**Proteome of whole old adult Caenorhabditis elegans hermaphrodites, untreated (rows 1–194 of 4288)**

Whole old adult wild-type C. elegans worms were collected untreated, at the start of a late-life metformin treatment experiment, and their proteins were measured by data-independent acquisition mass spectrometry. The study asks why metformin, which extends life span when started in young adulthood, becomes harmful when started late in life.

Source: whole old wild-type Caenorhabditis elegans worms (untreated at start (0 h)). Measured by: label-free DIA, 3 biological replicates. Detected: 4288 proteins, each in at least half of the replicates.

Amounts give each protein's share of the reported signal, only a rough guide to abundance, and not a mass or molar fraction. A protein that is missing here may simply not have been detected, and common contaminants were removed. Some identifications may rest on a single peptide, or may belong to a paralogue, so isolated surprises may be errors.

| rank | gene | protein name | abundance (%) |
| --- | --- | --- | --- |
| 1 | vit-4 | Vitellogenin-4 | 4.3 |
| 2 | vit-6 | Vitellogenin-6 | 3.3 |
| 3 | vit-5 | Vitellogenin-5 | 2.9 |
| 4 | act-1/act-3 | Actin-1 | 2.5 |
| 5 | vit-2 | Vitellogenin-2 | 2 |
| 6 | far-2 | Fatty-acid and retinol-binding protein 2 | 1.4 |
| 7 | perm-4 | PERMeable eggshell | 1.2 |
| 8 | eef-1A.1 | Elongation factor 1-alpha | 0.89 |
| 9 | srlf-1 | SXP/RAL-2 family protein Ani s 5-like cation-binding domain-containing protein | 0.84 |
| 10 | ttr-51 | Transthyretin-like family protein | 0.81 |
| 11 | far-1 | Fatty-acid and retinol-binding protein 1 | 0.78 |
| 12 | srlf-7 | SXP/RAL-2 family protein Ani s 5-like cation-binding domain-containing protein | 0.77 |
| 13 | perm-2 | Secreted protein | 0.64 |
| 14 | chs-1 | Chitin synthase chs-1 | 0.63 |
| 15 | atp-1 | ATP synthase subunit alpha, mitochondrial | 0.57 |
| 16 | ule-4 | UPF0375 protein ule-4 | 0.56 |
| 17 | vit-3 | Vitellogenin-3 | 0.54 |
| 18 | ttr-2 | Transthyretin-like protein 2 | 0.53 |
| 19 | atp-2 | ATP synthase subunit beta, mitochondrial | 0.49 |
| 20 | cyn-7 | Peptidyl-prolyl cis-trans isomerase 7 | 0.46 |
| 21 | lbp-1 | Fatty acid-binding protein homolog 1 | 0.45 |
| 22 | unc-54 | Myosin-4 | 0.45 |
| 23 | hsp-1 | Heat shock protein hsp-1 | 0.4 |
| 24 | sip-1 | Stress-induced protein 1 | 0.4 |
| 25 | F46H5.3 | Probable arginine kinase F46H5.3 | 0.39 |
| 26 | cyp-35a3 | CYtochrome P450 family | 0.39 |
| 27 | lro-1 | Lysosome-Related Organelle protein | 0.38 |
| 28 | his-11/his-41/his-48/… | Histone H2B 1 | 0.38 |
| 29 | act-5 | Actin | 0.38 |
| 30 | gpd-1 | Glyceraldehyde-3-phosphate dehydrogenase 1 | 0.37 |
| 31 | CELE_E04F6.8 | Cuticle protein | 0.35 |
| 32 | F08B12.4 | Uncharacterized protein F08B12.4 | 0.35 |
| 33 | ant-1.1 | ADP/ATP translocase | 0.34 |
| 34 | prdx-2 | Peroxiredoxin prdx-2 | 0.34 |
| 35 | ahcy-1 | Adenosylhomocysteinase | 0.33 |
| 36 | tba-1 | Tubulin alpha chain | 0.33 |
| 37 | col-8 | Cuticle collagen 8 | 0.32 |
| 38 | tct-1 | Translationally-controlled tumor protein homolog | 0.32 |
| 39 | ule-5 | Uterine Lumin Expressed/locailized | 0.31 |
| 40 | lec-2 | 32 kDa GBP | 0.31 |
| 41 | eef-2 | Elongation factor 2 | 0.3 |
| 42 | ttr-16 | Transthyretin-like protein 16 | 0.29 |
| 43 | col-140 | Nematode cuticle collagen N-terminal domain-containing protein | 0.29 |
| 44 | hsp-90 | Heat shock protein 90 | 0.28 |
| 45 | unc-15 | Paramyosin | 0.28 |
| 46 | ctsa-1.1 | Serine carboxypeptidase ctsa-1.1 | 0.28 |
| 47 | tbb-2 | Tubulin beta-2 chain | 0.28 |
| 48 | ule-2 | Uterine Lumin Expressed/locailized | 0.28 |
| 49 | rplp-2.1 | Large ribosomal subunit protein P2 | 0.28 |
| 50 | gpd-2 | Glyceraldehyde-3-phosphate dehydrogenase 2 | 0.28 |
| 51 | ndk-1 | Nucleoside diphosphate kinase | 0.27 |
| 52 | ttr-45 | Transthyretin-like family protein | 0.27 |
| 53 | rps-19 | Small ribosomal subunit protein eS19 | 0.26 |
| 54 | hsp-3 | Heat shock 70 kDa protein C | 0.26 |
| 55 | lev-11 | Tropomyosin isoforms a/b/d/f | 0.26 |
| 56 | CELE_F44E5.4 | Heat shock protein 70 | 0.26 |
| 57 | lrch-1 | Calponin-homology (CH) domain-containing protein | 0.26 |
| 58 | CELE_F02H6.3 | Dynein regulatory complex protein 10 | 0.25 |
| 59 | CELE_ZC373.2 | Secreted protein | 0.25 |
| 60 | rplp-1 | Large ribosomal subunit protein P1 | 0.25 |
| 61 | mdh-2 | Malate dehydrogenase, mitochondrial | 0.25 |
| 62 | mut-7 | Exonuclease mut-7 | 0.25 |
| 63 | clik-1 | Calponin-like protein OV9M | 0.24 |
| 64 | rps-4 | Small ribosomal subunit protein eS4 | 0.24 |
| 65 | vdac-1 | Probable voltage-dependent anion-selective channel | 0.23 |
| 66 | lbp-9 | Cytosolic fatty-acid binding proteins domain-containing protein | 0.23 |
| 67 | CELE_F32H5.3 | FMRF-Like Peptide | 0.23 |
| 68 | rbm-3.2 | RRM domain-containing protein | 0.23 |
| 69 | ifb-1 | Intermediate filament protein ifb-1 | 0.23 |
| 70 | vit-1 | Vitellogenin-1 | 0.22 |
| 71 | tnt-2 | Troponin T | 0.22 |
| 72 | his-1 | Histone H4 | 0.22 |
| 73 | lec-1 | Galectin | 0.22 |
| 74 | cpn-3 | Calponin-homology (CH) domain-containing protein | 0.22 |
| 75 | rps-3A | Small ribosomal subunit protein eS1 | 0.22 |
| 76 | rplp-0 | Large ribosomal subunit protein uL10 | 0.21 |
| 77 | adh-1 | Alcohol dehydrogenase 1 | 0.21 |
| 78 | far-3 | Fatty-acid and retinol-binding protein 1 | 0.21 |
| 79 | lmn-1 | Lamin-1 | 0.21 |
| 80 | clec-63 | C-type LECtin | 0.21 |
| 81 | ule-3 | Uterine Lumin Expressed/locailized | 0.2 |
| 82 | unc-27 | Troponin I 2 | 0.2 |
| 83 | par-5 | 14-3-3-like protein 1 | 0.2 |
| 84 | htz-1 | Histone H2A.V | 0.2 |
| 85 | unc-87 | Protein unc-87 | 0.2 |
| 86 | rpl-6 | Large ribosomal subunit protein eL6 | 0.2 |
| 87 | lbp-2 | Fatty acid-binding protein homolog 2 | 0.2 |
| 88 | cpl-1 | Cathepsin L-like | 0.2 |
| 89 | atp-5 | ATP synthase subunit d, mitochondrial | 0.2 |
| 90 | mai-2 | ATPase inhibitor mai-2, mitochondrial | 0.19 |
| 91 | rps-12 | Small ribosomal subunit protein eS12 | 0.19 |
| 92 | rpl-22 | Large ribosomal subunit protein eL22 | 0.19 |
| 93 | F58F12.1 | ATP synthase subunit delta, mitochondrial | 0.18 |
| 94 | ttr-15 | Transthyretin-like protein 15 | 0.18 |
| 95 | cyc-2.1 | Cytochrome c 2.1 | 0.18 |
| 96 | rpl-27a | Large ribosomal subunit protein uL15 | 0.18 |
| 97 | alh-8 | Probable methylmalonate-semialdehyde/malonate-semialdehyde dehydrogenase [acylating], mitochondrial | 0.18 |
| 98 | rack-1 | Small ribosomal subunit protein RACK1 | 0.18 |
| 99 | pck-1 | Phosphoenolpyruvate carboxykinase [GTP] | 0.18 |
| 100 | rpl-5 | Large ribosomal subunit protein uL18 | 0.17 |
| 101 | rps-17 | Small ribosomal subunit protein eS17 | 0.17 |
| 102 | stha-3 | Conserved secreted protein | 0.17 |
| 103 | dim-1 | Disorganized muscle protein 1 | 0.16 |
| 104 | eef-1B.2 | Probable elongation factor 1-beta/1-delta 2 | 0.16 |
| 105 | vha-13 | V-type proton ATPase catalytic subunit A | 0.16 |
| 106 | rps-21 | Small ribosomal subunit protein eS21 | 0.16 |
| 107 | his-3 | Histone H2A | 0.16 |
| 108 | rps-20 | Small ribosomal subunit protein uS10 | 0.16 |
| 109 | lec-6 | Galectin | 0.16 |
| 110 | vha-8 | V-type proton ATPase subunit E | 0.16 |
| 111 | vha-12 | V-type proton ATPase subunit B 1 | 0.16 |
| 112 | rps-28 | Small ribosomal subunit protein eS28 | 0.16 |
| 113 | rpl-18 | Large ribosomal subunit protein eL18 | 0.16 |
| 114 | cpr-6 | Cathepsin B-like cysteine proteinase 6 | 0.16 |
| 115 | rps-9 | Small ribosomal subunit protein uS4 | 0.15 |
| 116 | try-14 | Peptidase S1 domain-containing protein | 0.15 |
| 117 | lea-1 | Plant Late Embryo Abundant (LEA) related | 0.15 |
| 118 | enol-1 | Enolase | 0.15 |
| 119 | aldo-2 | Fructose-bisphosphate aldolase 2 | 0.15 |
| 120 | B0513.4 | Transposase | 0.15 |
| 121 | rps-14 | Small ribosomal subunit protein uS11 | 0.15 |
| 122 | aco-2 | Probable aconitate hydratase, mitochondrial | 0.15 |
| 123 | rpl-23 | Large ribosomal subunit protein uL14 | 0.15 |
| 124 | CELE_ZC247.1 | 63 kDa sperm flagellar membrane protein | 0.15 |
| 125 | rpl-14 | Large ribosomal subunit protein eL14 | 0.15 |
| 126 | rps-8 | Small ribosomal subunit protein eS8 | 0.15 |
| 127 | mdh-1 | Malate dehydrogenase, cytoplasmic | 0.14 |
| 128 | rps-0 | Small ribosomal subunit protein uS2 | 0.14 |
| 129 | mlc-3 | Myosin, essential light chain | 0.14 |
| 130 | rpl-9 | Large ribosomal subunit protein uL6 | 0.14 |
| 131 | anc-1 | Nuclear anchorage protein 1 | 0.14 |
| 132 | crt-1 | Calreticulin | 0.14 |
| 133 | cts-1 | Probable citrate synthase, mitochondrial | 0.14 |
| 134 | rpl-7A | Large ribosomal subunit protein eL8 | 0.14 |
| 135 | icd-1 | Transcription factor BTF3 homolog | 0.14 |
| 136 | mup-2 | Troponin T | 0.13 |
| 137 | rps-2 | Small ribosomal subunit protein uS5 | 0.13 |
| 138 | ubq-1/ubq-2 | Polyubiquitin-A | 0.13 |
| 139 | eef-1G | Probable elongation factor 1-gamma | 0.13 |
| 140 | rps-16 | Small ribosomal subunit protein uS9 | 0.13 |
| 141 | rpl-7 | Large ribosomal subunit protein uL30 | 0.13 |
| 142 | hsp-60 | Chaperonin homolog Hsp-60, mitochondrial | 0.13 |
| 143 | rps-25 | Small ribosomal subunit protein eS25 | 0.13 |
| 144 | tba-2 | Tubulin alpha-2 chain | 0.13 |
| 145 | F37C4.5 | Protein F37C4.5 | 0.13 |
| 146 | rps-27 | Small ribosomal subunit protein eS27 | 0.13 |
| 147 | nasp-2 | Tetratricopeptide SHNi-TPR domain-containing protein | 0.13 |
| 148 | col-178 | Nematode cuticle collagen N-terminal domain-containing protein | 0.13 |
| 149 | rps-15a | Ribosomal Protein, Small subunit | 0.12 |
| 150 | rpl-4 | Large ribosomal subunit protein uL4 | 0.12 |
| 151 | ran-1 | GTP-binding nuclear protein ran-1 | 0.12 |
| 152 | CELE_M05B5.1 | Tyrosine-protein phosphatase domain-containing protein | 0.12 |
| 153 | rpl-23A.2 | Large ribosomal subunit protein uL23B | 0.12 |
| 154 | spe-5 | V-type proton ATPase subunit B 2 | 0.12 |
| 155 | nap-1 | Nucleosome assembly protein 1-like 1 | 0.12 |
| 156 | rps-10 | Plectin/eS10 N-terminal domain-containing protein | 0.12 |
| 157 | npa-1 | Nematode polyprotein allergen related, post-translationnally cleaved, the diverse 14.5 kDa cleavage products bind lipids and retinol (164.6 kD) (Npa-1) | 0.12 |
| 158 | rpl-8 | Large ribosomal subunit protein uL2 | 0.12 |
| 159 | F01G4.6 | Phosphate carrier protein, mitochondrial | 0.12 |
| 160 | sod-1 | Superoxide dismutase [Cu-Zn] | 0.12 |
| 161 | prdx-3 | Probable peroxiredoxin prdx-3 | 0.12 |
| 162 | far-6 | Fatty-acid and retinol-binding protein 1 | 0.12 |
| 163 | rps-18 | Small ribosomal subunit protein uS13 | 0.11 |
| 164 | ttr-41 | Transthyretin-like family protein | 0.11 |
| 165 | ant-1.2 | ADP/ATP translocase | 0.11 |
| 166 | mlc-1 | Myosin regulatory light chain 1 | 0.11 |
| 167 | ucr-1 | Cytochrome b-c1 complex subunit 1, mitochondrial | 0.11 |
| 168 | spex-3 | Toxin | 0.11 |
| 169 | cdc-48.1 | Transitional endoplasmic reticulum ATPase homolog 1 | 0.11 |
| 170 | CELE_F59B1.2 | Secreted protein | 0.11 |
| 171 | nex-1 | Annexin | 0.11 |
| 172 | C39D10.7 | Chitin-binding type-2 domain-containing protein | 0.11 |
| 173 | acp-6 | Histidine phosphatase family protein | 0.11 |
| 174 | ccg-1 | Conserved Cysteine/Glycine domain protein | 0.11 |
| 175 | asp-4 | Aspartic protease 4 | 0.11 |
| 176 | rps-3 | Small ribosomal subunit protein uS3 | 0.11 |
| 177 | alh-1 | Aldehyde dehydrogenase domain-containing protein | 0.1 |
| 178 | cpi-1 | Cystatin cpi-1 | 0.1 |
| 179 | pdi-1 | Protein disulfide-isomerase 1 | 0.1 |
| 180 | rpl-21 | Large ribosomal subunit protein eL21 | 0.1 |
| 181 | icd-2 | Nascent polypeptide-associated complex subunit alpha | 0.1 |
| 182 | let-2 | Collagen alpha-2(IV) chain | 0.1 |
| 183 | F37H8.5 | GILT-like protein F37H8.5 | 0.1 |
| 184 | gta-1 | Probable 4-aminobutyrate aminotransferase, mitochondrial | 0.1 |
| 185 | vha-2 |  | 0.1 |
| 186 | gfi-1 | ET module | 0.099 |
| 187 | pfn-1 | Profilin-1 | 0.099 |
| 188 | CELE_Y69A2AR.18 | F-ATPase gamma subunit | 0.099 |
| 189 | ifb-2 | Intermediate filament protein ifb-2 | 0.098 |
| 190 | pdi-3 | Protein disulfide-isomerase | 0.098 |
| 191 | rpl-18A | Large ribosomal subunit protein eL20 | 0.098 |
| 192 | d1054.10 | DUF1525 domain-containing protein | 0.098 |
| 193 | ttr-46 | Transthyretin-like protein 46 | 0.097 |
| 194 | CELE_F18C5.10 | Uncharacterized protein | 0.095 |

Vitellogenins, the yolk proteins made in the intestine and exported to oocytes, lead the list; old hermaphrodites are known to keep accumulating yolk after reproduction ends. Cuticle collagens, eggshell and uterine-lumen proteins, and fatty-acid and retinol-binding proteins also rank high, alongside actin, myosin and mitochondrial ATP synthase.